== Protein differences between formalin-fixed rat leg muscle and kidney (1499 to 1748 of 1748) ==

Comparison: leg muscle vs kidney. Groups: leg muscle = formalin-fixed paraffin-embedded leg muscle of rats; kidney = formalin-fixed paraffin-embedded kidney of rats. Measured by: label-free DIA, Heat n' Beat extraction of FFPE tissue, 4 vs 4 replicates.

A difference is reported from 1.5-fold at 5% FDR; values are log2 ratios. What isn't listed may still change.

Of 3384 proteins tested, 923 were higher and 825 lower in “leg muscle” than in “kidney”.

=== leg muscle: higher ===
Heterogeneous nuclear ribonucleoprotein D-like (Hnrnpdl): +0.8; SWI/SNF-related matrix-associated actin-dependent regulator of chromatin subfamily E member 1 (Smarce1): +0.8; Guided entry of tail-anchored proteins factor CAMLG (Camlg): +0.8; Programmed cell death 2-like (Pdcd2l): +0.8; Pyrroline-5-carboxylate reductase 3 (Pycr3): +0.8; Complement C2 (C2): +0.8; cAMP-dependent protein kinase type I-alpha regulatory subunit (Prkar1a): +0.8; Glycogen synthase kinase-3 beta (Gsk3b): +0.8; Importin subunit alpha (Kpna2): +0.8; Nuclear pore glycoprotein p62 (Nup62): +0.8; Annexin A2 (Anxa2): +0.8; Nucleobindin-2 (Nucb2): +0.8; Protein LYRIC (Mtdh): +0.8; Golgi reassembly stacking protein 2 (Gorasp2): +0.8; Carnitine O-acetyltransferase (Crat): +0.8; WD repeat-containing protein 44 (Wdr44): +0.8; Immunity-related GTPase family M protein (Irgm): +0.8; Carbonyl reductase [NADPH] 1 (Cbr1): +0.8; Ribose-phosphate pyrophosphokinase 1 (Prps1): +0.8; Annexin A3 (Anxa3): +0.8; Protein SON (Son): +0.8; 60S ribosomal export protein NMD3 (Nmd3): +0.7; Ubiquitin-conjugating enzyme E2 H (Ube2h): +0.7; Albumin (Alb): +0.7; Target of rapamycin complex subunit LST8 (Mlst8): +0.7; GIMAP4 (Gimap4): +0.7; Serine/threonine-protein kinase SIK3 (Sik3): +0.7; TRAF-type zinc finger domain-containing protein 1 (Trafd1): +0.7; Charged multivesicular body protein 4B (Chmp4b): +0.7.
Karyopherin subunit alpha 4 (Kpna4): +0.7; Small ribosomal subunit protein eS30 (Fau): +0.7; Lamin A/C (Lmna): +0.7; Ribose-5-phosphate isomerase (Rpia): +0.7; Laminin subunit beta-2 (Lamb2): +0.7; Nuclear pore membrane glycoprotein 210 (Nup210): +0.7; ATP-citrate synthase (Acly): +0.7; Heat shock protein family A (Hsp70) member 12B (Hspa12b): +0.7; Sec1 family domain containing 2 (Scfd2): +0.7; ER membrane protein complex subunit 8 (Emc8): +0.7; Septin-10 (Septin10): +0.7; Signal-induced proliferation-associated protein 1 (Sipa1): +0.7; ENSRNOG00000065905: +0.7; Ubiquitin carboxyl-terminal hydrolase 15 (Usp15): +0.7; Extended synaptotagmin-2 (Esyt2): +0.7; Ceramide transfer protein (Cert1): +0.7; Tyrosine-protein phosphatase non-receptor type (Ptpn6): +0.7; Plasminogen (Plg): +0.7; Alpha-1-antiproteinase (Serpina1): +0.7; Methylosome subunit pICln (Clns1a): +0.7; Methionine aminopeptidase 2 (Metap2): +0.7; Serine/threonine-protein phosphatase PP1-beta catalytic subunit (Ppp1cb): +0.7; E3 ubiquitin-protein ligase UBR4 (Ubr4): +0.7; Protein phosphatase 2 scaffold subunit A alpha (Ppp2r1a): +0.7; Ubiquinol-cytochrome-c reductase complex assembly factor 2 (Uqcc2): +0.7; Serine/threonine-protein phosphatase 2A catalytic subunit alpha isoform (Ppp2ca): +0.7; Diphosphoinositol polyphosphate phosphohydrolase 3-alpha (Nudt11): +0.7; AKT1 substrate 1 (Akt1s1): +0.7; Phospholipase A-2-activating protein (Plaa): +0.7.
Peroxiredoxin-like 2A (Prxl2a): +0.7; SKI2 subunit of superkiller complex (Skic2): +0.7; E3 ubiquitin-protein ligase HUWE1 (Huwe1): +0.7; Abce1: +0.7; Amidophosphoribosyltransferase (Ppat): +0.7; Leucine rich repeat containing 47 (Lrrc47): +0.7; Polysaccharide biosynthesis domain containing 1 (Pbdc1): +0.7; COP9 signalosome complex subunit 8 (Cops8): +0.7; Fibronectin (Fn1): +0.7; Hemopexin (Hpx): +0.7; Serpina4: +0.7; Prefoldin subunit 5 (Pfdn5): +0.7; Dual specificity protein phosphatase (Dusp3): +0.7; Myosin light chain 9 (Myl9): +0.7; Elongin-B (Elob): +0.7; E3 ubiquitin-protein ligase (Dtx3l): +0.7; Protein enabled homolog (Enah): +0.7; Reticulon-4 (Rtn4): +0.7; Small ribosomal subunit protein eS27-like (Rps27l): +0.7; Ubiquitin carboxyl-terminal hydrolase isozyme L3 (Uchl3): +0.7; Endoplasmic reticulum aminopeptidase 1 (Erap1): +0.7; Aminopeptidase (Npepps): +0.7; Inter-alpha-trypsin inhibitor heavy chain H3 (Itih3): +0.7; Sperm-associated antigen 7 (Spag7): +0.7; Potassium channel tetramerization domain containing 12 (Kctd12): +0.7; Calmodulin 1 (Calm2): +0.7; Protein arginine N-methyltransferase 5 (Prmt5): +0.7; 26S proteasome non-ATPase regulatory subunit 9 (Psmd9): +0.7; Tbc1d17: +0.7.
Calpastatin (Cast): +0.6; PDZ and LIM domain 4 (Pdlim4): +0.6; Growth factor receptor-bound protein 2 (Grb2): +0.6; D-aminoacyl-tRNA deacylase (Dtd1): +0.6; Elongation factor 2 (Eef2): +0.6; E3 SUMO-protein ligase RanBP2 (Ranbp2): +0.6; Importin subunit alpha (Kpna6): +0.6; Ubiquinone biosynthesis O-methyltransferase, mitochondrial (Coq3): +0.6; Colgalt1: +0.6; NF-kappa-B essential modulator (Ikbkg): +0.6; Malate dehydrogenase, mitochondrial (Mdh2): +0.6; Epidermal growth factor receptor kinase substrate 8 (Eps8): +0.6; Protein LZIC (Lzic): +0.6; Crk-like protein (Crkl): +0.6; Signal recognition particle receptor subunit beta (Tf): +0.6; Formin-like 1 (Fmnl1): +0.6; N-sulfoglucosamine sulfohydrolase (Sgsh): +0.6; Translocon-associated protein subunit delta (Ssr4): +0.6; Guanine nucleotide exchange factor MSS4 (Rabif): +0.6; Mesencephalic astrocyte-derived neurotrophic factor (Manf): +0.6; Thy-1 membrane glycoprotein (Thy1): +0.6; E3 ubiquitin-protein ligase (Nedd4): +0.6; Importin 4 (Ipo4): +0.6; inorganic diphosphatase (Ppa1): +0.6; Prothymosin alpha (Ptma): +0.6; Dynactin 3-like 1 (Dctn3): +0.6; Dystroglycan 1 (Dag1): +0.6; Single-stranded DNA-binding protein, mitochondrial (Ssbp1): +0.6; Lysosome membrane protein 2 (Scarb2): +0.6.
ubiquitinyl hydrolase 1 (Usp9x): +0.6; Dolichyl-diphosphooligosaccharide--protein glycosyltransferase subunit DAD1 (Dad1): +0.6; Transcription factor BTF3 (Btf3): +0.6; Proteasome subunit alpha type (Psma8): +0.6; ATP-dependent (S)-NAD(P)H-hydrate dehydratase (Naxd): +0.6; Cdh5: +0.6; Retinol dehydrogenase 14 (Rdh14): +0.6; Ubiquitin-conjugating enzyme E2 G1 (Ube2g1): +0.6; Lipid droplet-regulating VLDL assembly factor AUP1 (Aup1): +0.6; COP9 signalosome complex subunit 4 (Cops4): +0.6; 28 kDa heat- and acid-stable phosphoprotein (Pdap1): +0.6; COP9 signalosome complex subunit 3 (Cops3): +0.6.

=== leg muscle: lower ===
Mitochondrial ribosomal protein S2 (Mrps2): -0.7; Beta-arrestin-1 (Arrb1): -0.7; Far upstream element binding protein 3 (Fubp3): -0.7; Large ribosomal subunit protein mL50 (ENSRNOG00000068816): -0.7; Large ribosomal subunit protein uL23m (Mrpl23): -0.7; UPF0598 protein C8orf82 homolog (Q642A4): -0.7; Small ArfGAP 1 (Smap1): -0.7; Glyoxalase domain-containing protein 4 (Glod4): -0.7; Fatty acid-binding protein 5 (Fabp5): -0.7; Ectonucleotide pyrophosphatase/phosphodiesterase family member 3 (Enpp3): -0.7; Large ribosomal subunit protein bL28m (Mrpl28): -0.7; Heme oxygenase 2 (Hmox2): -0.7; Programmed cell death 6-interacting protein (Pdcd6ip): -0.7; Protein SEC13 homolog (Sec13): -0.7; Gnaq: -0.7; Sh3glb2: -0.7.
Copper transport protein ATOX1 (Atox1): -0.7; Coatomer subunit alpha (Copa): -0.7; Heterogeneous nuclear ribonucleoprotein H2 (Hnrnph2): -0.7; Sorting nexin-5 (Snx5): -0.7; Large ribosomal subunit protein mL41 (Mrpl41): -0.7; Cathepsin D (Ctsd): -0.7; Large ribosomal subunit protein uL4m (Mrpl4): -0.7; Sodium/hydrogen exchanger 6 (Slc9a6): -0.7; LRP chaperone MESD (Mesd): -0.7; ENSRNOG00000065518: -0.7; RUN and FYVE domain-containing protein 1 (Rufy1): -0.7; Heterogeneous nuclear ribonucleoprotein U (Hnrnpu): -0.7; Microsomal glutathione S-transferase 1 (Mgst1): -0.7; Cytochrome c, somatic (Cycs): -0.7; Mitochondrial ribosomal protein S30 (Mrps30): -0.7; ATP synthase F(1) complex subunit gamma, mitochondrial (Atp5f1c): -0.7.
EH domain-containing protein 1 (Ehd1): -0.7; Small ribosomal subunit protein uS7m (Mrps7): -0.7; Beta-catenin-like protein 1 (Ctnnbl1): -0.7; Mitochondrial-processing peptidase subunit beta (Pmpcb): -0.7; Ddx17: -0.7; Glycogen phosphorylase, liver form (Pygl): -0.7; Serine/arginine-rich splicing factor 1 (Srsf1): -0.7; Alpha-ketoglutarate dehydrogenase subunit 4 (Kgd4): -0.7; Elongation factor G, mitochondrial (Gfm1): -0.7; Heat shock 70 kDa protein 4 (Hspa4): -0.7; U1 small nuclear ribonucleoprotein 70 kDa (Snrnp70): -0.7; Enoyl-[acyl-carrier-protein] reductase, mitochondrial (Mecr): -0.7; Purine rich element binding protein A (Pura): -0.7; Regulator of nonsense transcripts 1 (Upf1): -0.7; Small ribosomal subunit protein mS39 (Ptcd3): -0.7; Splicing factor 3a, subunit 3 (Sf3a3): -0.7.
RNA helicase (Dhx15): -0.7; RNA-binding motif protein, X chromosome retrogene-like (Rbmxrtl): -0.7; ClpB family mitochondrial disaggregase (Clpb): -0.7; Glypican 4 (Gpc4): -0.7; Protein archease (Zbtb8os): -0.7; Heterogeneous nuclear ribonucleoprotein K (Hnrnpk): -0.7; Mitochondrial import receptor subunit TOM70 (Tomm70): -0.7; (3R)-3-hydroxyacyl-CoA dehydrogenase (Hsd17b8): -0.7; Mitochondrial-processing peptidase subunit alpha (Pmpca): -0.7; Clathrin light chain B (Cltb): -0.7; Holocytochrome c-type synthase (Hccs): -0.7; Glutaredoxin-related protein 5, mitochondrial (Glrx5): -0.7; Heterogeneous nuclear ribonucleoprotein A/B (Hnrnpab): -0.7; Prostaglandin E synthase 3 (Ptges3): -0.7; RNA-binding protein 14 (Rbm14): -0.7; Src substrate cortactin (Cttn): -0.6.
SPT4 homolog, DSIF elongation factor subunit (Supt4h1): -0.6; small monomeric GTPase (Rab1b): -0.6; ATP-dependent Clp protease proteolytic subunit (Clpp): -0.6; Succinate--CoA ligase [ADP/GDP-forming] subunit alpha, mitochondrial (Suclg1): -0.6; Alpha-1,4 glucan phosphorylase (Pygb): -0.6; Succinate dehydrogenase [ubiquinone] flavoprotein subunit, mitochondrial (Sdha): -0.6; VPS26 retromer complex component A (Vps26a): -0.6; Septin-11 (Septin11): -0.6; Anxa7: -0.6; Histone deacetylase complex subunit SAP18 (Sap18): -0.6; Peflin (Pef1): -0.6; AP complex subunit beta (Ap1b1): -0.6; Haptoglobin (Hp): -0.6; Rab6a: -0.6; Clustered mitochondria protein homolog (Cluh): -0.6; Cell division control protein 42 homolog (Cdc42): -0.6.
Small ribosomal subunit protein mS26 (Mrps26): -0.6; peptidylprolyl isomerase (Fkbp2): -0.6; Cytosolic acyl coenzyme A thioester hydrolase (Acot7): -0.6; Isobutyryl-CoA dehydrogenase, mitochondrial (Acad8): -0.6; PHD finger-like domain-containing protein 5A (Phf5a): -0.6; Mrps16: -0.6; Serine/arginine-rich splicing factor 2 (Srsf2): -0.6; Tetratricopeptide repeat protein 38 (Ttc38): -0.6; Integrin beta (Itgb1): -0.6; Phosphatidylinositol 4-kinase type 2-alpha (Pi4k2a): -0.6; Leucine-rich PPR motif-containing protein, mitochondrial (Lrpprc): -0.6; Succinate dehydrogenase [ubiquinone] iron-sulfur subunit, mitochondrial (Sdhb): -0.6; Splicing factor 3B subunit 3 (Sf3b3): -0.6; SplA/ryanodine receptor domain and SOCS box containing 3 (Mrps34): -0.6; Vesicle-fusing ATPase (Nsf): -0.6; Ribosome maturation protein SBDS (Sbds): -0.6.
NADH dehydrogenase [ubiquinone] 1 beta subcomplex subunit 9 (Ndufb9): -0.6; Erlin-2 (Erlin2): -0.6; Calreticulin (Calr): -0.6; Caprin-1 (Caprin1): -0.6; ER membrane protein complex subunit 3 (Emc3): -0.6; ATP synthase peripheral stalk subunit b, mitochondrial (Atp5pb): -0.6; Ubiquilin 1 (Ubqln1): -0.6; Dynein light chain 2, cytoplasmic (Dynll2): -0.6; Actin-related protein 2/3 complex subunit 1A (Arpc1a): -0.6; Utrophin (Utrn): -0.6; Cytochrome P450 2C23 (Cyp2c23): -0.6; WASH complex subunit 4 (Washc4): -0.6; Calcyclin-binding protein (Cacybp): -0.6; Migration and invasion enhancer 1 (Mien1): -0.6; Lipoma-preferred partner homolog (Lpp): -0.6; Ab2-073 (Rpl7-ps3): -0.6.
Poly(rC) binding protein 2 (Pcbp2): -0.6; Succinate dehydrogenase assembly factor 1, mitochondrial (Sdhaf1): -0.6; Guanine nucleotide-binding protein G(I)/G(S)/G(T) subunit beta-1 (Gnb1): -0.6; Beta-2-microglobulin (B2m): -0.6; Protein odr-4 homolog (Odr4): -0.6; Mitochondrial pyruvate carrier 1 (Mpc1): -0.6; ATP synthase peripheral stalk subunit F6, mitochondrial (Atp5pf): -0.6; vesicle-fusing ATPase (Vps4a): -0.6; Phosphatidylserine lipase ABHD16A (Abhd16a): -0.6; aldose reductase (Akr1b10): -0.6.